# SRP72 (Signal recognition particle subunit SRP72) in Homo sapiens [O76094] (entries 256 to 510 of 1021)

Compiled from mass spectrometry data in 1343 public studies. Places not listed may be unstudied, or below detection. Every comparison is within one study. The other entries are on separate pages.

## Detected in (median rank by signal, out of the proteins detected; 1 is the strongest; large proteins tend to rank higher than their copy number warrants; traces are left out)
- SGBS preadipocytes — no. 610 of 2600 (1 study)
- OCI-AML2 cells — no. 860 of 5200 (2 studies, 720 to 1000)
- H9 embryonic stem cells — no. 800 of 4600 (1 study)
- TT cells — no. 1100 of 8100 (1 study)
- Panc-1 cells — no. 900 of 5600 (8 studies, middle half 800 to 1100)
- RPMI-8226 cells — no. 850 of 4900 (3 studies, 420 to 1400)
- LNCaP cells — no. 860 of 5000 (8 studies, middle half 720 to 1300)
- monocyte-derived dendritic cells — no. 560 of 2100 (1 study)
- WM-266-4 cells — no. 610 of 2500 (1 study)
- dental pulp stem cells — no. 810 of 4400 (1 study)
- HPB-ALL cells — no. 700 of 3200 (1 study)
- NCI-H1650 cells — no. 710 of 3300 (1 study)
- CCRF-CEM cells — no. 740 of 3600 (1 study)
- hepatic stellate cells — no. 990 of 6400 (1 study)
- valve interstitial cells — no. 1100 of 7600 (1 study)
- bone marrow stromal stem cells — no. 750 of 3700 (1 study)
- MCF-7 cells — no. 810 of 4200 (35 studies, middle half 620 to 1200)
- A549 cells — no. 980 of 6200 (29 studies, middle half 640 to 1300)
- iPSC-derived cardiac cells — no. 1000 of 6800 (1 study)
- H1792 cells — no. 670 of 2900 (1 study)
- glioblastoma cells — no. 880 of 5000 (6 studies, 300 to 3600)
- MM.1S cells — no. 940 of 5600 (8 studies, middle half 780 to 1400)
- PEER cells — no. 730 of 3400 (1 study)
- HAP1 cells — no. 1000 of 7000 (12 studies, middle half 880 to 1300)
- A673 cells — no. 960 of 5900 (2 studies, 940 to 990)
- lung tumor — no. 860 of 4700 (5 studies, 580 to 3600)
- MV4-11 cells — no. 1000 of 6300 (6 studies, 720 to 1500)
- exocrine pancreas — no. 960 of 5800 (2 studies, 950 to 960)
- fibroblastic foci — no. 650 of 2700 (1 study)
- SIG-M5 cells — no. 960 of 5800 (1 study)
- iPSC-derived cardiomyocyte differentiation culture — no. 830 of 4400 (1 study)
- KM12 cells — no. 940 of 5500 (2 studies, 830 to 1000)
- LP-1 cells — no. 1100 of 8100 (1 study)
- OCI-AML5 cells — no. 970 of 5900 (1 study)
- HPNE cells — no. 890 of 4900 (1 study)
- A431 cells — no. 1000 of 6200 (4 studies, 730 to 1100)
- OCI-AML3 cells — no. 840 of 4300 (3 studies, 620 to 900)
- P12-ICHIKAWA cells — no. 730 of 3300 (1 study)
- memory T cells — no. 950 of 5500 (1 study)
- SK-MEL-2 cells — no. 1000 of 6600 (1 study)
- COR-L24 cells — no. 1200 of 8500 (1 study)
- MelJuSo cells — no. 910 of 5000 (2 studies, 850 to 980)
- ovarian tumor — no. 1100 of 7300 (3 studies, 890 to 1600)
- SW620 cells — no. 920 of 5000 (6 studies, 450 to 1500)
- SCC61 cells — no. 750 of 3300 (1 study)
- HEK293T cells — no. 940 of 5200 (47 studies, middle half 630 to 1200)
- NB4 cells — no. 910 of 4900 (2 studies, 880 to 940)
- gastric cancer cell lines — no. 1100 of 7500 (1 study)
- THP-1 cells — no. 870 of 4400 (19 studies, middle half 630 to 1100)
- H226 cells — no. 730 of 3100 (1 study)
- Huh7 cells (Homo sapiens with SARS coronavirus) — no. 1000 of 6500 (1 study)
- Huh1 cells — no. 1000 of 5900 (2 studies, 600 to 1400)
- LX-2 cells — no. 1100 of 7300 (2 studies, 720 to 1500)
- WPMY-1 cells — no. 730 of 3100 (1 study)
- SW480 cells — no. 1100 of 6500 (9 studies, middle half 600 to 1600)
- induced pluripotent stem cells — no. 1100 of 7000 (20 studies, middle half 760 to 1500)
- SNU-387 cells — no. 1000 of 6300 (2 studies, 620 to 1500)
- HL-60 cells — no. 890 of 4600 (6 studies, 700 to 2600)
- HEK293 cells — no. 980 of 5500 (51 studies, middle half 720 to 1200)
- breast — no. 1000 of 5900 (3 studies, 820 to 3300)
- HT-29 cells — no. 1100 of 7100 (6 studies, 370 to 1700)
- AsPC-1 cells — no. 840 of 4000 (3 studies, 820 to 1100)
- patient-derived tumoroids — no. 1100 of 6600 (1 study)
- fibroblasts — no. 1000 of 5700 (6 studies, 590 to 1400)
- H4 neuroglioma cells — no. 790 of 3500 (1 study)
- HEK293A cells — no. 890 of 4400 (1 study)
- HBEC3-KT cells — no. 920 of 4600 (1 study)
- DKFZ-BT40 cells — no. 1000 of 5600 (1 study)
- SD-1 cells — no. 1000 of 5700 (1 study)
- hCMEC/D3 cells — no. 1000 of 5500 (2 studies, 590 to 1400)
- MFM223 and MDA-MB-231 cells — no. 1100 of 6900 (1 study)
- peripheral blood AML blasts — no. 1000 of 5500 (1 study)
- MCF10A cells — no. 910 of 4500 (10 studies, middle half 600 to 1300)
- HGEK-16 gingival keratinocytes (Homo sapiens with Aggregatibacter actinomycetemcomitans) — no. 780 of 3300 (1 study)
- OPM-2 cells — no. 1200 of 8100 (1 study)
- T47D cells — no. 890 of 4300 (8 studies, middle half 700 to 1300)
- fibroblasts (Homo sapiens with Human betaherpesvirus 5) — no. 1100 of 6900 (1 study)
- HUVEC-CS cells — no. 1100 of 5900 (1 study)
- neural progenitor cells — no. 1100 of 6500 (4 studies, 810 to 1300)
- SK-OV-3 cells — no. 910 of 4400 (4 studies, 410 to 1700)
- metastatic pancreatic ductal adenocarcinoma tumor — no. 1200 of 7000 (1 study)
- cancer-associated fibroblasts — no. 1100 of 6700 (2 studies, 850 to 1400)
- HepAD38 cells — no. 920 of 4400 (1 study)
- HEL92.1.7 cells — no. 1100 of 5800 (1 study)
- MKN45 cells — no. 680 of 2400 (1 study)
- bone marrow mesenchymal progenitor cells — no. 820 of 3500 (1 study)
- dermal microvascular endothelial cells — no. 1100 of 6700 (2 studies, 770 to 1500)
- UPMM3 cells — no. 790 of 3200 (1 study)
- myoblasts (Homo sapiens with Zika virus) — no. 800 of 3300 (1 study)
- high-grade glioma — no. 820 of 3500 (2 studies, 700 to 940)
- HMC3 cells — no. 1300 of 8100 (2 studies, 790 to 1700)
- iPSC-derived myoblasts — no. 1100 of 5700 (1 study)
- neural stem cell spheroids — no. 720 of 2600 (1 study)
- SUIT-2.028 cells — no. 580 of 1700 (1 study)
- A431/CCKBR cells — no. 830 of 3500 (1 study)
- SK-MEL-147 cells — no. 1300 of 8000 (1 study)
- SK-MEL-28 cells — no. 1200 of 7000 (2 studies, 990 to 1400)
- LOUCY cells — no. 850 of 3600 (1 study)
- H460 cells — no. 970 of 4800 (2 studies, 950 to 1000)
- MIA PaCa-2 cells — no. 1000 of 5100 (13 studies, middle half 860 to 1400)
- LNCaP-abl cells — no. 610 of 1900 (1 study)
- NUGC-4 cells — no. 680 of 2300 (1 study)
- SeAx cells — no. 840 of 3500 (1 study)
- SQ20B cells — no. 810 of 3200 (1 study)
- IMR-90 cells — no. 1200 of 7500 (1 study)
- OCI cells — no. 760 of 2900 (1 study)
- OV81.2 cells — no. 1200 of 7200 (1 study)
- SK-N-BE(2)-C cells — no. 980 of 4700 (1 study)
- umbilical vein endothelial cells — no. 920 of 4100 (6 studies, 760 to 1800)
- HFF-1 cells — no. 980 of 4700 (4 studies, 610 to 1600)
- BJ fibroblasts — no. 720 of 2500 (1 study)
- WI-38 cells — no. 720 of 2500 (1 study)
- A549 cells (Homo sapiens with Severe acute respiratory syndrome coronavirus 2) — no. 920 of 4100 (4 studies, 310 to 1200)
- naive T cells — no. 1100 of 5400 (1 study)
- SUP-T1 cells — no. 750 of 2700 (2 studies, 630 to 870)
- KM12C cells — no. 1200 of 6800 (1 study)
- RPE1 cells — no. 900 of 3800 (4 studies, 740 to 1400)
- skin-derived mast cells — no. 930 of 4100 (1 study)
- KYSE-270 cells — no. 1300 of 8300 (1 study)
- peripheral blood leukocytes — no. 930 of 4100 (1 study)
- HepG2 cells — no. 1100 of 6000 (20 studies, middle half 860 to 1500)
- OE19 cells — no. 830 of 3200 (1 study)
- MOLM-13 cells — no. 1000 of 4800 (4 studies, 650 to 1500)
- colon cancer cells — no. 1200 of 6100 (1 study)
- Caco-2 cells — no. 1000 of 4900 (6 studies, 260 to 1800)
- testis — no. 1100 of 5700 (1 study)
- NT2-D1 cells — no. 1000 of 4800 (1 study)
- peripheral blood mononuclear cells — no. 1100 of 5900 (5 studies, 580 to 2600)
- induced neurons — no. 1200 of 6700 (4 studies, 590 to 1700)
- H1944 cells — no. 780 of 2700 (1 study)
- CHME3 cells — no. 920 of 3800 (1 study)
- BT-474 cells — no. 1200 of 5800 (4 studies, 270 to 2500)
- neuroblastoma cells — no. 780 of 2700 (2 studies, 610 to 960)
- MD55A3 cells — no. 1300 of 7700 (1 study)
- K029A cells — no. 1200 of 6600 (1 study)
- C-28/I2 cells — no. 940 of 3800 (1 study)
- RD cells — no. 1300 of 7700 (2 studies, 870 to 1800)
- Huh7 cells — no. 1300 of 7000 (12 studies, middle half 980 to 1600)
- granulosa cells — no. 970 of 4000 (4 studies, 580 to 1200)
- UPMD2 cells — no. 860 of 3200 (1 study)
- OVCAR-3 cells — no. 1300 of 7300 (3 studies, 1200 to 1600)
- LS174T cells — no. 1100 of 4700 (2 studies, 1000 to 1100)
- foreskin fibroblasts — no. 840 of 3000 (3 studies, 250 to 1200)
- triple-negative breast cancer cells — no. 740 of 2300 (1 study)
- stem cell-derived cardiomyocyte aggregates — no. 970 of 4000 (1 study)
- LUHMES cells — no. 1100 of 4700 (2 studies, 780 to 1300)
- CD4+ T cells — no. 1100 of 5200 (4 studies, 880 to 1300)
- NT2 cells — no. 1200 of 6100 (2 studies, 1000 to 1400)
- BEAS-2B cells — no. 1100 of 5100 (2 studies, 710 to 1500)
- HMy2.C1R cells — no. 1400 of 7700 (1 study)
- Hs 578T cells — no. 1200 of 5600 (2 studies, 1000 to 1300)
- WaGa cells (Homo sapiens with Merkel cell polyomavirus) — no. 1000 of 4200 (1 study)
- BLM cells — no. 1400 of 7700 (1 study)
- microglia — no. 1300 of 7200 (1 study)
- SW48 cells — no. 910 of 3400 (1 study)
- myoblasts — no. 810 of 2700 (2 studies, 780 to 840)
- HFE145 cells — no. 770 of 2400 (1 study)
- cholangiocytes — no. 1400 of 7500 (1 study)
- MCF7-TR cells — no. 560 of 1300 (1 study)
- cerebral organoids — no. 1200 of 5400 (9 studies, middle half 960 to 1500)
- pancreatic tumor — no. 1100 of 5100 (4 studies, 560 to 1700)
- trophectoderm stem cells — no. 870 of 3000 (1 study)
- RCC4 cells — no. 1300 of 6300 (1 study)
- bronchial epithelial cells (Homo sapiens with Severe acute respiratory syndrome coronavirus 2) — no. 1200 of 5400 (1 study)
- liver spheroids — no. 1200 of 5900 (1 study)
- SW480 and SW620 cells — no. 960 of 3700 (1 study)
- RT-112 cells — no. 810 of 2600 (2 studies, 710 to 910)
- 3D bone model — no. 920 of 3300 (1 study)
- LM3 cells — no. 1200 of 5300 (1 study)
- NCI-H1975 cells — no. 1200 of 5500 (2 studies, 1100 to 1300)
- iPSC-derived skeletal muscle cells — no. 550 of 1200 (1 study)
- HPAF-II cells — no. 840 of 2700 (3 studies, 810 to 1200)
- glioblastoma stem cells — no. 870 of 2900 (2 studies, 840 to 910)
- colon — no. 1100 of 4300 (9 studies, middle half 600 to 1500)
- proximal tubular epithelial cells — no. 1300 of 6400 (1 study)
- KM12SM cells — no. 1300 of 6700 (1 study)
- NUGC cells — no. 770 of 2200 (1 study)
- MKN cells — no. 760 of 2200 (1 study)
- CD8+ CAR-T cells — no. 1300 of 6400 (1 study)
- MEG-01 cells — no. 1400 of 7300 (2 studies, 1300 to 1400)
- NCI-H660 cells — no. 1600 of 9500 (1 study)
- U-87 MG cells — no. 1200 of 5200 (4 studies, 920 to 1200)
- PeTa cells — no. 990 of 3700 (1 study)
- H441 cells — no. 1400 of 7600 (3 studies, 1200 to 1500)
- leukemic stem/progenitor cells — no. 1500 of 7800 (1 study)
- naive pluripotent stem cells — no. 1100 of 4300 (1 study)
- pancreatic β-like cell spheroids — no. 800 of 2400 (1 study)
- aortic endothelial cells — no. 1300 of 6100 (2 studies, 730 to 1900)
- ARPE-19 cells — no. 1300 of 6600 (2 studies, 720 to 2000)
- Expi293F cells — no. 960 of 3400 (1 study)
- LN-229 cells — no. 880 of 2900 (1 study)
- bronchial epithelial cells (Homo sapiens with Severe acute respiratory syndrome-related coronavirus) — no. 1200 of 5400 (1 study)
- alveolar type 2 epithelial cells — no. 840 of 2600 (1 study)
- bronchial epithelial cells — no. 1000 of 3700 (3 studies, 970 to 1200)
- BT12 cells — no. 810 of 2400 (1 study)
- skin fibroblasts — no. 1100 of 4100 (9 studies, middle half 770 to 1100)
- colon organoids — no. 970 of 3300 (3 studies, 730 to 2300)
- SCC-25 cells — no. 960 of 3300 (1 study)
- A549-ACE2 cells (Homo sapiens with Severe acute respiratory syndrome-related coronavirus) — no. 1300 of 5700 (1 study)
- coronary artery endothelial cells — no. 1100 of 3900 (4 studies, 410 to 1600)
- JSQ-3 cells — no. 970 of 3300 (1 study)
- ACHN cells — no. 990 of 3400 (1 study)
- monocytes (Homo sapiens with Zika virus) — no. 910 of 2800 (1 study)
- breast cell lines — no. 820 of 2300 (1 study)
- RS4;11 cells — no. 1300 of 5800 (1 study)
- JHOC-5 cells — no. 1400 of 6900 (2 studies, 1300 to 1500)
- Calu-3 cells — no. 1500 of 7400 (2 studies, 970 to 2000)
- colorectal cancer organoids — no. 1400 of 6300 (2 studies, 740 to 2000)
- CD8+ T cell clones — no. 920 of 2800 (1 study)
- DU145 cells — no. 1400 of 6200 (2 studies, 1300 to 1400)
- ACH-3P cells — no. 880 of 2600 (1 study)
- intestinal organoid monolayers (Homo sapiens with microbial community) — no. 1400 of 6300 (1 study)
- choroid plexus organoids — no. 1400 of 6300 (1 study)
- gingival fibroblasts (Homo sapiens with Human alphaherpesvirus 1) — no. 1200 of 5200 (1 study)
- UMRC-2 cells — no. 850 of 2400 (1 study)
- VCaP cells — no. 1400 of 6300 (2 studies, 900 to 1900)
- SK-BR-3 cells — no. 1300 of 5600 (3 studies, 300 to 1800)
- mature monocyte-derived dendritic cells (Homo sapiens with human herpesvirus 2) — no. 1100 of 3800 (1 study)
- HaCaT cells — no. 1100 of 3900 (7 studies, 140 to 1600)
- podocytes — no. 910 of 2700 (2 studies, 800 to 1000)
- astrocytes (Homo sapiens with Severe acute respiratory syndrome coronavirus 2) — no. 1300 of 5600 (1 study)
- SK-MEL-239 cells — no. 1200 of 4700 (1 study)
- OVSAHO cells — no. 1200 of 5000 (1 study)
- OMM2.5 cells — no. 1000 of 3400 (1 study)
- BE(2)-C cells — no. 1300 of 5400 (2 studies, 1100 to 1500)
- HGEK-16 gingival keratinocytes (Homo sapiens with Aggregatibacter aphrophilus) — no. 1000 of 3300 (1 study)
- astrocytes (Homo sapiens with Human immunodeficiency virus 1 with Severe acute respiratory syndrome coronavirus 2) — no. 1300 of 5600 (1 study)
- mobilized peripheral blood CD34+ cells — no. 1600 of 8300 (1 study)
- Caki-2 cells — no. 1000 of 3300 (1 study)
- NCI-H23 cells — no. 1300 of 5400 (2 studies, 1100 to 1500)
- H1299 cells — no. 1500 of 7300 (3 studies, 1200 to 2100)
- SW1463 cells — no. 1700 of 8600 (1 study)
- chorionic villi — no. 700 of 1500 (1 study)
- gingiva — no. 680 of 1400 (1 study)
- T cells — no. 1100 of 3700 (7 studies, 70 to 1600)
- melanoma — no. 1600 of 7300 (3 studies, 1100 to 2200)
- EGI-1 cells — no. 1400 of 5800 (1 study)
- HCC1937 cells — no. 1200 of 4100 (1 study)
- HPAC cells — no. 890 of 2400 (3 studies, 750 to 1000)
- iPSC-derived endothelial cells — no. 1500 of 6700 (1 study)
- honeycomb cyst airway — no. 1100 of 3500 (1 study)
- skeletal muscle fibers — no. 970 of 2800 (2 studies, 330 to 1600)
- synovial fibroblasts — no. 1200 of 4100 (2 studies)
- HEK293T cells (Homo sapiens with Severe acute respiratory syndrome coronavirus 2) — no. 1300 of 5200 (1 study)
- T24 cells — no. 1000 of 3000 (3 studies, 980 to 1200)
- brainstem organoids — no. 1000 of 3000 (1 study)
- 22Rv1 cells — no. 1300 of 5100 (8 studies, middle half 1000 to 1700)
- RPTEC/TERT1 cells — no. 1100 of 3300 (2 studies, 900 to 1200)
- soleus muscle — no. 1300 of 4700 (2 studies, 83 to 2500)
- white matter — no. 1500 of 6900 (1 study)
- dermal fibroblasts — no. 1400 of 5300 (10 studies, middle half 970 to 1600)
- HGEK-16 gingival keratinocytes — no. 1000 of 3100 (1 study)
- MDA-MB-435 cells — no. 840 of 2000 (1 study)
- EA.hy926 cells — no. 1700 of 7900 (2 studies, 1000 to 2300)
- articular chondrocytes — no. 1600 of 7200 (1 study)